== H2BC15, Histone H2B type 1-N in Homo sapiens ==

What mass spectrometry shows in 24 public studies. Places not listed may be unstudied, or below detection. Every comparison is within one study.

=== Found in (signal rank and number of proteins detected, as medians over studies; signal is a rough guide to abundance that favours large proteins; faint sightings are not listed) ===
OCI cells — rank 1 of 2600 (1 study)
Mast97 cells — rank 2 of 8700 (1 study)
KCNR cells — rank 2 of 8700 (1 study)
MAST109 cells — rank 3 of 8700 (1 study)
BE(2)-C cells — rank 3 of 7400 (1 study)
MD55A3 cells — rank 4 of 7700 (1 study)
BeWo b30 cells — rank 5 of 4000 (1 study)
Flp-In 293 cells — rank 11 of 7700 (1 study)
pancreatic cancer cells — rank 12 of 6300 (1 study)
MCF7-TR cells — rank 10 of 1300 (1 study)
myotubes — rank 16 of 2500 (1 study)
outer foreskin — rank 24 of 600 (1 study)
C-33 A cells — rank 40 of 1400 (1 study)
inner foreskin — rank 31 of 580 (1 study)
HEK293T cells (Homo sapiens with Human immunodeficiency virus 2) — rank 39 of 810 (1 study)
HEK293T cells (Homo sapiens with Human immunodeficiency virus 1) — rank 43 of 890 (1 study)
hair shaft — rank 39 of 440 (1 study)
SiHa cells — rank 83 of 1400 (1 study)
HepaRG cells — rank 440 of 2200 (1 study)
neuroepithelial stem cells — rank 1200 of 3200 (1 study)
differentiated neurons — rank 1200 of 3200 (1 study)

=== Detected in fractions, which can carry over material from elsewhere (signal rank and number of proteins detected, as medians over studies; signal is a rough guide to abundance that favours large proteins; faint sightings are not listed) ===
HEK293 cells, chromatin — rank 7 of 4500 (1 study)
Jurkat cells, extracellular vesicles — rank 7 of 1600 (1 study)
umbilical cord mesenchymal stem cells, extracellular vesicles — rank 6 of 120 (1 study)
coronary artery endothelial cells, nucleus — rank 37 of 1200 (1 study)

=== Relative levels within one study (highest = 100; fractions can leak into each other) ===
fractions of MDA-MB-231 cells: small extracellular vesicles 100, large extracellular vesicles 36, blebbisomes 9, motile vesicles 4

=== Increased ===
day 8 vs day 0 of neuronal differentiation, in H9 human embryonic stem cells differentiating into induced neurons by NGN2 induction: 1.6x (n=2)
day 12 vs day 0 of neuronal differentiation, in H9 human embryonic stem cells differentiating into induced neurons by NGN2 induction: 1.3x (n=2)
DOT1L inhibitor plus EZH2 inhibitor vs DMSO, in human SU-DHL-6 diffuse large B cell lymphoma cells: 2.4x (n=4)

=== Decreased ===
adrenocortical tumour vs normal adrenal tissue, in adrenal gland tissue from children: 1.6x (n=32)

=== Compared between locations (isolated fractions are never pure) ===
MoVes vs small EVs, in extracellular vesicles from human MDA-MB-231 breast cancer cells: 23x lower (n=3)

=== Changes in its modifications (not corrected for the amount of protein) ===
K6 acetylation (Q99877): MS-275 (3 µM, 24 h) vs untreated, in human HAP1 cells: 4.4x higher (n=3)